Proteins in the Chlorella vulgaris cell pellet after spark discharge treatment, processed directly (rows 1–247 of 743)

Cells of the green microalga Chlorella vulgaris were treated with a spark discharge to release proteins, as a possibly gentler alternative to microwave extraction. The treated suspension was separated into supernatant and pellet, and this sample is the pellet, processed right after treatment. The pellet was bead-beaten in a protease-inhibitor buffer, and the soluble proteins were digested and identified by label-free shotgun mass spectrometry against a database for the order Chlorellales.

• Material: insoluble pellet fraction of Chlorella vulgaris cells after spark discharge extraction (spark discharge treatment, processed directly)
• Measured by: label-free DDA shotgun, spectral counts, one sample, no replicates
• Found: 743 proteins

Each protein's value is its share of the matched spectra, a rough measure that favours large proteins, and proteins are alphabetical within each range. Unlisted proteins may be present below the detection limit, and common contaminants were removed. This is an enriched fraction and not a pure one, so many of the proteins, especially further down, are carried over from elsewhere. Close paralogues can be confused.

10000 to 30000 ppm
• D9Q98_002581, 33kDa oxygen evolving protein of photosystem II
• D9Q98_002614, Chlorophyll a-b binding protein, chloroplastic
• D9Q98_004762, Uncharacterized protein
• D9Q98_007846, Antifreeze protein
• D9Q98_008220, Antifreeze protein
• D9Q98_008985, Uncharacterized protein
• D9Q98_010584, Uncharacterized protein
• hiC12, Antifreeze protein

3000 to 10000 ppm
• atp1, ATP synthase subunit alpha
• atpA, ATP synthase subunit alpha, chloroplastic
• atpB, ATP synthase subunit beta, chloroplastic
• D9Q98_000331, Uncharacterized protein
• D9Q98_000565, NAD(P)-binding domain-containing protein
• D9Q98_000578, ATP synthase subunit O, mitochondrial
• D9Q98_000737, NAC-A/B domain-containing protein
• D9Q98_001022, Plastid lipid-associated protein/fibrillin conserved domain-containing protein
• D9Q98_001400, Uncharacterized protein
• D9Q98_001403, Uncharacterized protein
• D9Q98_001461, Membrane-associated 30 kDa chloroplastic
• D9Q98_001519, ATP synthase subunit beta
• D9Q98_001600, Uncharacterized protein
• D9Q98_001760, Chlorophyll a-b binding protein, chloroplastic
• D9Q98_001831, 14-3-3 domain-containing protein
• D9Q98_001862, Uncharacterized protein
• D9Q98_001920, Starch synthase, chloroplastic/amyloplastic
• D9Q98_002171, RRM domain-containing protein
• D9Q98_002570, Fructose-bisphosphate aldolase
• D9Q98_002598, Heat shock protein 70
• D9Q98_002867, Uncharacterized protein
• D9Q98_002957, peptidylprolyl isomerase
• D9Q98_003052, lactoylglutathione lyase
• D9Q98_003054, 60S acidic ribosomal protein P2
• D9Q98_003208, Iron-binding zinc finger CDGSH type domain-containing protein
• D9Q98_003781, PsbP C-terminal domain-containing protein
• D9Q98_003953, Photosystem I reaction center subunit IV
• D9Q98_003956, Uncharacterized protein
• D9Q98_004174, Malate dehydrogenase
• D9Q98_004312, Thioredoxin domain-containing protein
• D9Q98_005101, Calmodulin
• D9Q98_005486, peptidylprolyl isomerase
• D9Q98_005558, Uncharacterized protein
• D9Q98_005626, Lipoxygenase
• D9Q98_005810, Sedoheptulose-1,7-bisphosphatase, chloroplastic
• D9Q98_005915, Uncharacterized protein
• D9Q98_006041, Photosystem I reaction center subunit III
• D9Q98_006087, Acyl carrier protein
• D9Q98_006224, Polyubiquitin
• D9Q98_006435, Uncharacterized protein
• D9Q98_006846, ACB domain-containing protein
• D9Q98_006853, Tr-type G domain-containing protein
• D9Q98_006991, Glutathione S-transferase
• D9Q98_007394, Histone H2B
• D9Q98_007512, Photosystem I reaction center subunit II, chloroplastic
• D9Q98_007753, Maintenance of Photosystem II under High light 2 C-terminal domain-containing protein
• D9Q98_007843, Antifreeze protein
• D9Q98_008180, Uncharacterized protein
• D9Q98_008305, Uncharacterized protein
• D9Q98_008922, Limiting CO2-inducible protein B/C beta carbonyic anhydrase domain-containing protein
• D9Q98_008926, Glyceraldehyde-3-phosphate dehydrogenase
• D9Q98_009541, phosphopyruvate hydratase
• D9Q98_009640, DJ-1/PfpI domain-containing protein
• D9Q98_009981, Glyceraldehyde-3-phosphate dehydrogenase
• D9Q98_010055, NAD(P)-binding domain-containing protein
• D9Q98_010144, Uncharacterized protein
• D9Q98_010223, Uncharacterized protein
• psbC, Photosystem II CP43 reaction center protein
• tufA, Elongation factor Tu, chloroplastic

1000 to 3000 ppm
• 2-cys prx, thioredoxin-dependent peroxiredoxin
• D9Q98_000053, Uncharacterized protein
• D9Q98_000111, CSD domain-containing protein
• D9Q98_000179, Cysteine synthase
• D9Q98_000206, Galactose oxidase
• D9Q98_000216, Plastid lipid-associated protein/fibrillin conserved domain-containing protein
• D9Q98_000222, F-ATPase gamma subunit
• D9Q98_000265, Uncharacterized protein
• D9Q98_000394, Glutathione S-transferase
• D9Q98_000472, Chlorophyll a-b binding protein, chloroplastic
• D9Q98_000488, Glycosyl hydrolase family 32 N-terminal domain-containing protein
• D9Q98_000506, Chlorophyll a-b binding protein, chloroplastic
• D9Q98_000527, Vacuolar proton pump subunit B
• D9Q98_000588, PSII 6.1 kDa protein
• D9Q98_000621, transketolase
• D9Q98_000865, ATP synthase subunit d, mitochondrial
• D9Q98_001017, Nucleoside diphosphate kinase
• D9Q98_001028, Chlorophyll a-b binding protein, chloroplastic
• D9Q98_001082, Thioredoxin domain-containing protein
• D9Q98_001187, isoamylase
• D9Q98_001270, 40S ribosomal protein S19
• D9Q98_001401, Uncharacterized protein
• D9Q98_001428, Histone H3
• D9Q98_001465, EF-hand domain-containing protein
• D9Q98_001502, Uncharacterized protein
• D9Q98_001559, Aconitate hydratase, mitochondrial
• D9Q98_001716, Uncharacterized protein
• D9Q98_001737, GrpE protein homolog
• D9Q98_001761, Chlorophyll a-b binding protein, chloroplastic
• D9Q98_001809, Uncharacterized protein
• D9Q98_001857, Uncharacterized protein
• D9Q98_001868, Uncharacterized protein
• D9Q98_001886, adenylate kinase
• D9Q98_001893, Uncharacterized protein
• D9Q98_001983, phosphoglucomutase (alpha-D-glucose-1,6-bisphosphate-dependent)
• D9Q98_002004, Sm protein B
• D9Q98_002013, Plastid lipid-associated protein/fibrillin conserved domain-containing protein
• D9Q98_002023, Uncharacterized protein
• D9Q98_002228, Cyanobacterial aminoacyl-tRNA synthetase CAAD domain-containing protein
• D9Q98_002253, PB1 domain-containing protein
• D9Q98_002274, Uncharacterized protein
• D9Q98_002301, ACT domain-containing protein
• D9Q98_002316, Uncharacterized protein
• D9Q98_002350, Calnexin
• D9Q98_002399, Uncharacterized protein
• D9Q98_002472, Nitrogen regulatory protein P-II
• D9Q98_002542, 40S ribosomal protein S3
• D9Q98_002564, 40S ribosomal protein S25
• D9Q98_002686, Fungal lipase-type domain-containing protein
• D9Q98_002794, Armadillo-like repeats domain-containing protein
• D9Q98_002809, Thioredoxin domain-containing protein
• D9Q98_002871, Cytochrome c domain-containing protein
• D9Q98_002888, THYLAKOID chloroplastic
• D9Q98_003044, Protein groES
• D9Q98_003078, Cytochrome c oxidase subunit Vb
• D9Q98_003110, OsmC-like protein
• D9Q98_003175, Uncharacterized protein
• D9Q98_003225, Phosphoglycerate kinase
• D9Q98_003245, Superoxide dismutase
• D9Q98_003322, Glutaredoxin-dependent peroxiredoxin
• D9Q98_003395, Aspartate aminotransferase
• D9Q98_003500, Cytochrome b-c1 complex subunit 7
• D9Q98_003518, ATP-grasp domain-containing protein
• D9Q98_003524, Glyceraldehyde-3-phosphate dehydrogenase
• D9Q98_003621, EF-hand domain-containing protein
• D9Q98_003623, Laccase
• D9Q98_003643, Uncharacterized protein
• D9Q98_003661, Phosphoglycerate kinase
• D9Q98_003710, Protein disulfide-isomerase
• D9Q98_003754, Histone H4
• D9Q98_003774, Elongation factor P
• D9Q98_003829, Cupin type-1 domain-containing protein
• D9Q98_003898, Chlorophyll a-b binding protein, chloroplastic
• D9Q98_003933, Chlorophyll a-b binding protein, chloroplastic
• D9Q98_003955, Alpha-1,4 glucan phosphorylase
• D9Q98_003964, Patatin
• D9Q98_004118, Uncharacterized protein
• D9Q98_004595, AAA+ ATPase domain-containing protein
• D9Q98_004694, Glutaredoxin-dependent peroxiredoxin
• D9Q98_004866, Uncharacterized protein
• D9Q98_004874, Rieske domain-containing protein
• D9Q98_005009, SAP domain-containing protein
• D9Q98_005079, Nucleoid-associated chloroplastic
• D9Q98_005113, Uncharacterized protein
• D9Q98_005143, Uncharacterized protein
• D9Q98_005146, ATP synthase subunit b', chloroplastic
• D9Q98_005188, peptidylprolyl isomerase
• D9Q98_005240, Uncharacterized protein
• D9Q98_005338, J domain-containing protein
• D9Q98_005342, Enoyl reductase (ER) domain-containing protein
• D9Q98_005393, Uncharacterized protein
• D9Q98_005489, Uncharacterized protein
• D9Q98_005499, Ribosome-recycling factor, chloroplastic
• D9Q98_005564, Long-chain-fatty-acid--CoA ligase
• D9Q98_005683, Histone H2A
• D9Q98_005765, Histone H2A
• D9Q98_005770, Malate dehydrogenase
• D9Q98_005815, Uncharacterized protein
• D9Q98_005887, Uncharacterized protein
• D9Q98_005891, Peptidyl-prolyl cis-trans isomerase
• D9Q98_005970, Chlorophyll a-b binding protein, chloroplastic
• D9Q98_006048, Uncharacterized protein
• D9Q98_006051, Chlorophyll a-b binding protein, chloroplastic
• D9Q98_006055, Ferredoxin thioredoxin reductase alpha chain domain-containing protein
• D9Q98_006104, Uncharacterized protein
• D9Q98_006174, Uncharacterized protein
• D9Q98_006251, Aldehyde dehydrogenase domain-containing protein
• D9Q98_006258, SCP2 domain-containing protein
• D9Q98_006319, Fibronectin type-III domain-containing protein
• D9Q98_006358, ribose-5-phosphate isomerase
• D9Q98_006405, 5-methyltetrahydropteroyltriglutamate--homocysteine S-methyltransferase
• D9Q98_006445, Rhodanese domain-containing protein
• D9Q98_006487, Heat shock protein 70
• D9Q98_006680, Uncharacterized protein
• D9Q98_006787, Thylakoid lumenal 17.4 kDa protein, chloroplastic
• D9Q98_006815, ferredoxin--NADP(+) reductase
• D9Q98_006859, NAD(P)H dehydrogenase (quinone)
• D9Q98_006994, Uncharacterized protein
• D9Q98_007147, Dihydrolipoamide acetyltransferase component of pyruvate dehydrogenase complex
• D9Q98_007306, Uncharacterized protein
• D9Q98_007328, Peroxiredoxin
• D9Q98_007391, VDE lipocalin domain-containing protein
• D9Q98_007446, 3-oxoacyl-[acyl-carrier-protein] reductase
• D9Q98_007486, 20 kDa chaperonin, chloroplastic
• D9Q98_007515, Uncharacterized protein
• D9Q98_007568, Plant heme peroxidase family profile domain-containing protein
• D9Q98_007707, argininosuccinate synthase
• D9Q98_007739, Plasma membrane ATPase
• D9Q98_007762, Thioredoxin
• D9Q98_007763, Nucleosome assembly protein
• D9Q98_007845, Uncharacterized protein
• D9Q98_007898, Uncharacterized protein
• D9Q98_007998, Uncharacterized protein
• D9Q98_008071, Carbamoyl phosphate synthase arginine-specific large chain, chloroplastic
• D9Q98_008150, FAS1 domain-containing protein
• D9Q98_008172, RNA helicase
• D9Q98_008196, Uncharacterized protein
• D9Q98_008213, Uncharacterized protein
• D9Q98_008216, Hyaluronan/mRNA-binding protein domain-containing protein
• D9Q98_008219, Plant Late Embryo Abundant (LEA) related
• D9Q98_008245, EF-hand domain-containing protein
• D9Q98_008303, Uncharacterized protein
• D9Q98_008432, Chlorophyll a-b binding protein, chloroplastic
• D9Q98_008603, V-type proton ATPase subunit G
• D9Q98_008717, Rhodanese domain-containing protein
• D9Q98_008734, Tr-type G domain-containing protein
• D9Q98_008738, PsbP C-terminal domain-containing protein
• D9Q98_008844, HMA domain-containing protein
• D9Q98_008852, Chlorophyll a-b binding protein, chloroplastic
• D9Q98_008923, Uncharacterized protein
• D9Q98_008971, Uncharacterized protein
• D9Q98_009013, Uncharacterized protein
• D9Q98_009390, Cytochrome c peroxidase, mitochondrial
• D9Q98_009537, Uncharacterized protein
• D9Q98_009594, Chlorophyll a-b binding protein, chloroplastic
• D9Q98_009618, Uncharacterized protein
• D9Q98_009791, Fructose-bisphosphate aldolase
• D9Q98_010010, H(+)-transporting two-sector ATPase
• D9Q98_010011, Histone H2B
• D9Q98_010069, 60S acidic ribosomal protein P1
• D9Q98_010108, carbonic anhydrase
• D9Q98_010421, Uncharacterized protein
• D9Q98_010527, AAA+ ATPase domain-containing protein
• D9Q98_010593, Ribulose bisphosphate carboxylase/oxygenase activase, chloroplastic
• D9Q98_010603, peptidylprolyl isomerase
• EFTS, Elongation factor Ts, mitochondrial
• NDI2, Ammonium transporter
• petA, Cytochrome f
• psbA, Photosystem II protein D1
• psbB, Photosystem II CP47 reaction center protein
• psbD, Photosystem II D2 protein
• rbcL, Ribulose bisphosphate carboxylase large chain
• RBCS, Ribulose bisphosphate carboxylase small subunit, chloroplastic
• rpl12, Large ribosomal subunit protein bL12c

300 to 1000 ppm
• D9Q98_001262, Uncharacterized protein
• D9Q98_002402, Glucose-methanol-choline oxidoreductase N-terminal domain-containing protein
• D9Q98_003893, Small nuclear ribonucleoprotein G
• D9Q98_004164, Uncharacterized protein
• D9Q98_005323, Uncharacterized protein
• D9Q98_009428, ADP-ribosylation factor

The three most abundant entries are antifreeze-like proteins, including the cold-hardening-induced protein hiC12, and they rank above the photosynthetic machinery. Also prominent are the photosystem II oxygen-evolving complex, light-harvesting chlorophyll a-b binding proteins, chloroplast ATP synthase and Calvin cycle enzymes such as sedoheptulose-1,7-bisphosphatase. Many of the abundant entries are uncharacterized because the Chlorella proteome is still poorly annotated, and the pellet holds whatever the discharge did not release, so it is not a complete inventory of the cell.